# 5569514 (T-complex protein 1 subunit delta) in Aedes aegypti

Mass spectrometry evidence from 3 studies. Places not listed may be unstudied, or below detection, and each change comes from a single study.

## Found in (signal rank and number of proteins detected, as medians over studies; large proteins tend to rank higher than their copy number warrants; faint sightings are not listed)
testis (Aedes aegypti with Wolbachia pipientis); #390 of 2400 (1 study)
embryo (Aedes aegypti with Wolbachia pipientis); #300 of 1000 (1 study)
Aag-2 cells; #490 of 1400 (1 study)
Aag-2 cells (Aedes aegypti with Chikungunya virus); #490 of 1300 (1 study)
larva; #500 of 860 (1 study)